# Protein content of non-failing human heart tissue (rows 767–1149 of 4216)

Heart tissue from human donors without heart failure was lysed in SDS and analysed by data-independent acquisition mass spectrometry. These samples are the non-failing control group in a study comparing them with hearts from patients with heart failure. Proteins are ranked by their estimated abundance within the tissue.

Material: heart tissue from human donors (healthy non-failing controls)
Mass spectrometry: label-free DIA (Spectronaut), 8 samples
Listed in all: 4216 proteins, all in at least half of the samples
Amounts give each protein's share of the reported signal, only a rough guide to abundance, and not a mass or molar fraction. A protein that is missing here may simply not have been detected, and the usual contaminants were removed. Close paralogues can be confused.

symbol	protein	share (ppm)
UBA1	Ubiquitin-like modifier-activating enzyme 1	96
FKBP2	Peptidyl-prolyl cis-trans isomerase FKBP2	95
HMGA1	High mobility group protein HMG-I/HMG-Y	95
MYPN	Myopalladin	95
DYSF	Dysferlin	95
IGKV4-1	Immunoglobulin kappa variable 4-1	95
ARPC4	Actin-related protein 2/3 complex subunit 4	95
SERPINB1	Leukocyte elastase inhibitor	95
NIPSNAP1	Protein NipSnap homolog 1	95
COX20	Cytochrome c oxidase assembly protein COX20, mitochondrial	94
CD151	CD151 antigen	94
COL10A1	Collagen alpha-1(X) chain	94
NCL	Nucleolin	94
PSMC5	26S proteasome regulatory subunit 8	94
RPL19	Large ribosomal subunit protein eL19	94
MTX2	Metaxin-2	93
LGALS3BP	Galectin-3-binding protein	93
GET4	Golgi to ER traffic protein 4 homolog	93
ROMO1	Reactive oxygen species modulator 1	92
GSTK1	Glutathione S-transferase kappa 1	92
FERMT2	Fermitin family homolog 2	92
PCBP2	Poly(rC)-binding protein 2	92
IGKV3D-11/IGKV3-11	Immunoglobulin kappa variable 3D-11	92
CMC1	COX assembly mitochondrial protein homolog	92
ALAD	Delta-aminolevulinic acid dehydratase	91
SRSF3	Serine/arginine-rich splicing factor 3	91
HNRNPD	Heterogeneous nuclear ribonucleoprotein D0	91
CALD1	Caldesmon	91
PSME2	Proteasome activator complex subunit 2	91
MFGE8	Lactadherin	91
CNDP2	Cytosolic non-specific dipeptidase	91
DDB1	DNA damage-binding protein 1	91
RAB14	Ras-related protein Rab-14	91
CAVIN4	Caveolae-associated protein 4	91
SDHD	Succinate dehydrogenase [ubiquinone] cytochrome b small subunit, mitochondrial	91
SEPTIN7	Septin-7	90
RPL17	Large ribosomal subunit protein uL22	90
RPL21	Large ribosomal subunit protein eL21	90
S100A4	Protein S100-A4	90
DNAJB4	DnaJ homolog subfamily B member 4	89
RPL36	Large ribosomal subunit protein eL36	89
ORM2	Alpha-1-acid glycoprotein 2	89
TKT	Transketolase	89
BZW2	eIF5-mimic protein 1	89
NDRG2	Protein NDRG2	89
RAB10	Ras-related protein Rab-10	89
CA2	Carbonic anhydrase 2	89
NAMPT	Nicotinamide phosphoribosyltransferase	89
FTL	Ferritin light chain	88
FBLN2	Fibulin-2	88
RPS5	Small ribosomal subunit protein uS7	88
COQ7	NADPH-dependent 3-demethoxyubiquinone 3-hydroxylase, mitochondrial	88
CFB	Complement factor B	87
SRSF2	Serine/arginine-rich splicing factor 2	87
MIF	Macrophage migration inhibitory factor	87
HSD17B12	Very-long-chain 3-oxoacyl-CoA reductase	86
MTHFD1	C-1-tetrahydrofolate synthase, cytoplasmic	86
MRPS34	Small ribosomal subunit protein mS34	86
CISD3	CDGSH iron-sulfur domain-containing protein 3, mitochondrial	86
MT-CO3	Cytochrome c oxidase subunit 3	86
ERP29	Endoplasmic reticulum resident protein 29	86
RNH1	Ribonuclease inhibitor	86
CP	Ceruloplasmin	85
GPT	Alanine aminotransferase 1	85
TCP1	T-complex protein 1 subunit alpha	85
HSPB8	Heat shock protein beta-8	85
SFPQ	Splicing factor, proline- and glutamine-rich	84
TPSB2/TPSAB1	Tryptase beta-2	84
LAMP1	Lysosome-associated membrane glycoprotein 1	84
BCAM	Basal cell adhesion molecule	84
SNX3	Sorting nexin-3	84
PFN2	Profilin-2	84
VAT1	Synaptic vesicle membrane protein VAT-1 homolog	84
FSCN1	Fascin	83
PSMC3	26S proteasome regulatory subunit 6A	83
CDC42	Cell division control protein 42 homolog	83
CA3	Carbonic anhydrase 3	83
MTCH1	Mitochondrial carrier homolog 1	83
RPS10	Small ribosomal subunit protein eS10	82
LRRC47	Leucine-rich repeat-containing protein 47	82
HEBP1	Heme-binding protein 1	82
ITIH2	Inter-alpha-trypsin inhibitor heavy chain H2	82
IGHV3OR16-9	Immunoglobulin heavy variable 3/OR16-9 (non-functional)	81
IGHV3-7	Immunoglobulin heavy variable 3-7	81
DDX1	ATP-dependent RNA helicase DDX1	81
LMAN1	Protein ERGIC-53	81
WARS1	Tryptophan--tRNA ligase, cytoplasmic	81
RDH14	Retinol dehydrogenase 14	81
RTN3	Reticulon-3	80
LAMA4	Laminin subunit alpha-4	80
GRPEL1	GrpE protein homolog 1, mitochondrial	80
SPTB	Spectrin beta chain, erythrocytic	79
EIF4A2	Eukaryotic initiation factor 4A-II	79
MSRB2	Methionine-R-sulfoxide reductase B2, mitochondrial	79
RTN4IP1	NAD(P)H oxidoreductase RTN4IP1, mitochondrial	79
MFAP4	Microfibril-associated glycoprotein 4	79
NFS1	Cysteine desulfurase	79
MAP1LC3B2/MAP1LC3B	Microtubule-associated protein 1 light chain 3 beta 2	78
AMT	Aminomethyltransferase, mitochondrial	78
PDXK	Pyridoxal kinase	78
SLC8A1	Sodium/calcium exchanger 1	78
MFN2	Mitofusin-2	77
CCT3	T-complex protein 1 subunit gamma	77
GPX4	Phospholipid hydroperoxide glutathione peroxidase GPX4	77
ANXA1	Annexin A1	77
TMED10	Transmembrane emp24 domain-containing protein 10	76
GNA11	Guanine nucleotide-binding protein subunit alpha-11	76
LANCL1	Glutathione S-transferase LANCL1	76
BCAP31	B-cell receptor-associated protein 31	76
DPYSL3	Dihydropyrimidinase-related protein 3	76
CAP2	Adenylyl cyclase-associated protein 2	76
RPL30	Large ribosomal subunit protein eL30	76
NAP1L4	Nucleosome assembly protein 1-like 4	76
CCT7	T-complex protein 1 subunit eta	76
NQO2	Ribosyldihydronicotinamide dehydrogenase [quinone]	76
DDX39B	Spliceosome RNA helicase DDX39B	76
PPP2CA	Serine/threonine-protein phosphatase 2A catalytic subunit alpha isoform	76
HEBP2	Heme-binding protein 2	76
EPHX1	Epoxide hydrolase 1	75
APOD	Apolipoprotein D	75
LAP3	Cytosol aminopeptidase	75
PCCA	Propionyl-CoA carboxylase alpha chain, mitochondrial	75
KLHL41	Kelch-like protein 41	75
AZGP1	Zinc-alpha-2-glycoprotein	75
SAA2	Serum amyloid A-2 protein	75
RMDN1	Regulator of microtubule dynamics protein 1	75
TIMM44	Mitochondrial import inner membrane translocase subunit TIM44	75
HINT2	Adenosine 5'-monophosphoramidase HINT2	75
FECH	Ferrochelatase, mitochondrial	74
IGHV1-2	Immunoglobulin heavy variable 1-2	74
SLC16A1	Monocarboxylate transporter 1	74
DDX3X	ATP-dependent RNA helicase DDX3X	74
DYNLL2	Dynein light chain 2, cytoplasmic	74
PSMA5	Proteasome subunit alpha type-5	74
TPM4	Tropomyosin alpha-4 chain	74
ATP2B4	Plasma membrane calcium-transporting ATPase 4	74
PURA	Transcriptional activator protein Pur-alpha	74
MLEC	Malectin	73
S100A1	Protein S100-A1	73
CCT6A	T-complex protein 1 subunit zeta	73
RPS17	Small ribosomal subunit protein eS17	73
GNB1	Guanine nucleotide-binding protein G(I)/G(S)/G(T) subunit beta-1	73
CAT	Catalase	73
WBP2	WW domain-binding protein 2	73
ASPN	Asporin	73
LYPLA1	Acyl-protein thioesterase 1	73
MAP3K20	Mitogen-activated protein kinase kinase kinase 20	73
SUOX	Sulfite oxidase, mitochondrial	73
ELOB	Elongin-B	73
RPS15	Small ribosomal subunit protein uS19	72
ACAD8	Isobutyryl-CoA dehydrogenase, mitochondrial	72
ACTR3	Actin-related protein 3	72
TSPO	Translocator protein	72
RRAS2	Ras-related protein R-Ras2	72
C4A	Complement C4-A	71
XIRP2	Xin actin-binding repeat-containing protein 2	71
PPIL1	Peptidyl-prolyl cis-trans isomerase-like 1	71
A0A0J9YY99	Ig-like domain-containing protein	71
PFDN2	Prefoldin subunit 2	71
DNAJC11	DnaJ homolog subfamily C member 11	70
TMLHE	Trimethyllysine dioxygenase, mitochondrial	70
UBE2M	NEDD8-conjugating enzyme Ubc12	70
PA2G4	Proliferation-associated protein 2G4	70
DGLUCY	D-glutamate cyclase, mitochondrial	70
RIDA	2-iminobutanoate/2-iminopropanoate deaminase	70
TXNL1	Thioredoxin-like protein 1	70
RPL18A	Large ribosomal subunit protein eL20	70
ATP1A1	Sodium/potassium-transporting ATPase subunit alpha-1	69
USP14	Ubiquitin carboxyl-terminal hydrolase 14	69
L2HGDH	L-2-hydroxyglutarate dehydrogenase, mitochondrial	69
SLC25A6	ADP/ATP translocase 3	69
CZIB	CXXC motif containing zinc binding protein	69
AGK	Acylglycerol kinase, mitochondrial	69
NES	Nestin	69
STOM	Stomatin	69
IGHG3	Immunoglobulin heavy constant gamma 3	69
TMEM126A	Transmembrane protein 126A	69
CMPK1	UMP-CMP kinase	68
PSMB3	Proteasome subunit beta type-3	68
LDHD	Probable D-lactate dehydrogenase, mitochondrial	68
PSMC1	26S proteasome regulatory subunit 4	68
HP1BP3	Heterochromatin protein 1-binding protein 3	68
PDK1	[Pyruvate dehydrogenase (acetyl-transferring)] kinase isozyme 1, mitochondrial	68
PMPCB	Mitochondrial-processing peptidase subunit beta	68
IGLL5	Immunoglobulin lambda-like polypeptide 5	68
CES2	Cocaine esterase	68
PDIA6	Protein disulfide-isomerase A6	67
COL5A2	Collagen alpha-2(V) chain	67
LACTB	Serine beta-lactamase-like protein LACTB, mitochondrial	67
ACP1	Low molecular weight phosphotyrosine protein phosphatase	67
CFHR1	Complement factor H-related protein 1	67
AP2M1	AP-2 complex subunit mu	67
RAB1A	Ras-related protein Rab-1A	67
SCP2	Sterol carrier protein 2	67
HDGF	Hepatoma-derived growth factor	67
IGHV1-69	Immunoglobulin heavy variable 1-69	67
RPS27	Small ribosomal subunit protein eS27	67
SLC27A1	Long-chain fatty acid transport protein 1	67
TACO1	Translational activator of cytochrome c oxidase 1	66
ARPC2	Actin-related protein 2/3 complex subunit 2	66
SRSF7	Serine/arginine-rich splicing factor 7	66
MYL6B	Myosin light chain 6B	66
SERPINB8	Serpin B8	66
PSMC2	26S proteasome regulatory subunit 7	66
EMILIN1	EMILIN-1	66
VAPB	Vesicle-associated membrane protein-associated protein B/C	66
RTCB	RNA-splicing ligase RtcB homolog	66
GDI1	Rab GDP dissociation inhibitor alpha	66
ARHGAP4	Rho GTPase-activating protein 4	65
STIP1	Stress-induced-phosphoprotein 1	65
ARPC1A	Actin-related protein 2/3 complex subunit 1A	65
COL5A1	Collagen alpha-1(V) chain	65
GLRX	Glutaredoxin-1	65
RPS29	Small ribosomal subunit protein uS14	65
TMEM43	Transmembrane protein 43	65
PICALM	Phosphatidylinositol-binding clathrin assembly protein	64
SERPING1	Plasma protease C1 inhibitor	64
SEPTIN2	Septin-2	64
BAG3	BAG family molecular chaperone regulator 3	64
RPS12	Small ribosomal subunit protein eS12	64
NEK7	Serine/threonine-protein kinase Nek7	64
LMO7	LIM domain only protein 7	64
CAP1	Adenylyl cyclase-associated protein 1	64
CCT2	T-complex protein 1 subunit beta	64
LTA4H	Leukotriene A-4 hydrolase	63
CLIC1	Chloride intracellular channel protein 1	63
GNAS	Guanine nucleotide-binding protein G(s) subunit alpha isoforms XLas	63
SRI	Sorcin	63
PLA2G2A	Phospholipase A2, membrane associated	63
MAP2K2	Dual specificity mitogen-activated protein kinase kinase 2	63
CALU	Calumenin	63
ARL8B	ADP-ribosylation factor-like protein 8B	63
PSMB7	Proteasome subunit beta type-7	63
SMPX	Small muscular protein	63
CD47	Leukocyte surface antigen CD47	63
TLN2	Talin-2	63
PPP2R2A	Serine/threonine-protein phosphatase 2A 55 kDa regulatory subunit B alpha isoform	63
RAB6A	Ras-related protein Rab-6A	62
GPX1	Glutathione peroxidase 1	62
ACTR1A	Alpha-centractin	62
PLCXD3	PI-PLC X domain-containing protein 3	62
CNN1	Calponin-1	62
CCT5	T-complex protein 1 subunit epsilon	62
A1BG	Alpha-1B-glycoprotein	62
DDOST	Dolichyl-diphosphooligosaccharide--protein glycosyltransferase 48 kDa subunit	61
CPVL	Probable serine carboxypeptidase CPVL	61
PTGES3	Prostaglandin E synthase 3	61
RPL36AL	Ribosomal protein eL42-like	61
MAT2A	S-adenosylmethionine synthase isoform type-2	61
BCS1L	Mitochondrial chaperone BCS1	61
NPC2	NPC intracellular cholesterol transporter 2	61
PSMB4	Proteasome subunit beta type-4	61
HNRNPM	Heterogeneous nuclear ribonucleoprotein M	61
GART	Trifunctional purine biosynthetic protein adenosine-3	60
PTPN11	Tyrosine-protein phosphatase non-receptor type 11	60
CAST	Calpastatin	60
PGRMC2	Membrane-associated progesterone receptor component 2	60
ACTR2	Actin-related protein 2	60
PFKFB2	6-phosphofructo-2-kinase/fructose-2,6-bisphosphatase 2	60
S100A13	Protein S100-A13	60
SDR39U1	Epimerase family protein SDR39U1	60
CSNK2A1	Casein kinase II subunit alpha	60
AP2S1	AP-2 complex subunit sigma	60
TANGO2	Transport and Golgi organization protein 2 homolog	60
FAU	Ubiquitin-like FUBI-ribosomal protein eS30 fusion protein	59
CTTN	Src substrate cortactin	59
LPP	Lipoma-preferred partner	59
DARS1	Aspartate--tRNA ligase, cytoplasmic	59
RARS1	Arginine--tRNA ligase, cytoplasmic	59
CAPN2	Calpain-2 catalytic subunit	59
CAPNS1	Calpain small subunit 1	59
RSU1	Ras suppressor protein 1	59
EIF2S1	Eukaryotic translation initiation factor 2 subunit 1	58
EHD1	EH domain-containing protein 1	58
PSMD3	26S proteasome non-ATPase regulatory subunit 3	58
PMPCA	Mitochondrial-processing peptidase subunit alpha	58
CUL4A	Cullin-4A	58
NDUFAF3	NADH dehydrogenase [ubiquinone] 1 alpha subcomplex assembly factor 3	58
POPDC2	Popeye domain-containing protein 2	58
PRKAA2	5'-AMP-activated protein kinase catalytic subunit alpha-2	58
COPA	Coatomer subunit alpha	57
ABI3BP	Target of Nesh-SH3	57
HMGCL	Hydroxymethylglutaryl-CoA lyase, mitochondrial	57
CLTB	Clathrin light chain B	57
VPS29	Vacuolar protein sorting-associated protein 29	57
PSMD2	26S proteasome non-ATPase regulatory subunit 2	57
HSPA4	Heat shock 70 kDa protein 4	57
JPH2	Junctophilin-2	57
ATP5PF	ATP synthase peripheral stalk subunit F6, mitochondrial	57
HNRNPL	Heterogeneous nuclear ribonucleoprotein L	57
S100A8	Protein S100-A8	56
RPS21	Small ribosomal subunit protein eS21	56
GFM1	Elongation factor G, mitochondrial	56
APEH	Acylamino-acid-releasing enzyme	56
MT-CO1	Cytochrome c oxidase subunit 1	56
RAP2B	Ras-related protein Rap-2b	56
SLC44A2	Choline transporter-like protein 2	56
EML2	Echinoderm microtubule-associated protein-like 2	56
RPL9	Large ribosomal subunit protein uL6	56
PDE3A	cGMP-inhibited 3',5'-cyclic phosphodiesterase 3A	56
HNRNPA1	Heterogeneous nuclear ribonucleoprotein A1	56
VWF	von Willebrand factor	56
SNRPD3	Small nuclear ribonucleoprotein Sm D3	56
DNPH1	5-hydroxymethyl-dUMP N-hydrolase	56
YWHAH	14-3-3 protein eta	56
SIRT5	NAD-dependent protein deacylase sirtuin-5, mitochondrial	56
THSD4	Thrombospondin type-1 domain-containing protein 4	56
DNAJA2	DnaJ homolog subfamily A member 2	55
CD55	Complement decay-accelerating factor	55
FAM210A	Protein FAM210A	55
MAP4	Microtubule-associated protein 4	55
PGP	Glycerol-3-phosphate phosphatase	55
PSMC4	26S proteasome regulatory subunit 6B	55
EFEMP1	EGF-containing fibulin-like extracellular matrix protein 1	55
PARVA	Alpha-parvin	55
FBLN1	Fibulin-1	55
VPS26A	Vacuolar protein sorting-associated protein 26A	55
POTEI	POTE ankyrin domain family member I	55
LETM1	Mitochondrial proton/calcium exchanger protein	55
RDH13	Retinol dehydrogenase 13	55
NDUFA3	NADH dehydrogenase [ubiquinone] 1 alpha subcomplex subunit 3	54
ILF3	Interleukin enhancer-binding factor 3	54
MRPS33	Small ribosomal subunit protein mS33	54
PSMD4	26S proteasome non-ATPase regulatory subunit 4	54
KNG1	Kininogen-1	54
ECHDC2	Enoyl-CoA hydratase domain-containing protein 2, mitochondrial	54
RPL28	Large ribosomal subunit protein eL28	54
PCBD2	Pterin-4-alpha-carbinolamine dehydratase 2	54
AASS	Alpha-aminoadipic semialdehyde synthase, mitochondrial	54
TNXB	Tenascin-X	54
NPTN	Neuroplastin	54
HNRNPDL	Heterogeneous nuclear ribonucleoprotein D-like	54
C7	Complement component C7	53
CHCHD7	Coiled-coil-helix-coiled-coil-helix domain-containing protein 7	53
H1-5	Histone H1.5	53
EMC2	ER membrane protein complex subunit 2	53
CPNE5	Copine-5	53
FKBP3	Peptidyl-prolyl cis-trans isomerase FKBP3	53
EPRS1	Bifunctional glutamate/proline--tRNA ligase	53
MYADM	Myeloid-associated differentiation marker	53
YBX1	Y-box-binding protein 1	53
MRPS16	Small ribosomal subunit protein bS16m	53
CST3	Cystatin-C	53
RPS24	Small ribosomal subunit protein eS24	53
SLC25A24	Mitochondrial adenyl nucleotide antiporter SLC25A24	53
KPNB1	Importin subunit beta-1	53
IAH1	Isoamyl acetate-hydrolyzing esterase 1 homolog	53
ATAD1	Outer mitochondrial transmembrane helix translocase	53
TXNDC5	Thioredoxin domain-containing protein 5	53
APOE	Apolipoprotein E	52
PIN1	Peptidyl-prolyl cis-trans isomerase NIMA-interacting 1	52
NONO	Non-POU domain-containing octamer-binding protein	52
MRPS26	Small ribosomal subunit protein mS26	52
MYLK3	Myosin light chain kinase 3	52
PRKCSH	Glucosidase 2 subunit beta	52
RPN2	Dolichyl-diphosphooligosaccharide--protein glycosyltransferase subunit 2	52
EIF5	Eukaryotic translation initiation factor 5	52
PABPC4	Polyadenylate-binding protein 4	52
PSMD7	26S proteasome non-ATPase regulatory subunit 7	51
SLC2A4	Solute carrier family 2, facilitated glucose transporter member 4	51
PODXL	Podocalyxin	51
ALDH3A2	Aldehyde dehydrogenase family 3 member A2	51
S100A6	Protein S100-A6	51
APOA4	Apolipoprotein A-IV	51
FARSB	Phenylalanine--tRNA ligase beta subunit	51
AKR1C1	Aldo-keto reductase family 1 member C1	51
DNM2	Dynamin-2	50
DNPEP	Aspartyl aminopeptidase	50
ARL3	ADP-ribosylation factor-like protein 3	50
NARS1	Asparagine--tRNA ligase, cytoplasmic	50
PDCD6IP	Programmed cell death 6-interacting protein	50
APPL1	DCC-interacting protein 13-alpha	50
KIF5B	Kinesin-1 heavy chain	50
UFD1	Ubiquitin recognition factor in ER-associated degradation protein 1	50
RBP4	Retinol-binding protein 4	50
ELAVL1	ELAV-like protein 1	50
RPL37A	Large ribosomal subunit protein eL43	50
GLOD4	Glyoxalase domain-containing protein 4	50
FMC1	Protein FMC1 homolog	50
EMD	Emerin	50
RTN2	Reticulon-2	50
CKAP4	Cytoskeleton-associated protein 4	50
IBA57	Iron-sulfur cluster assembly factor IBA57, mitochondrial	50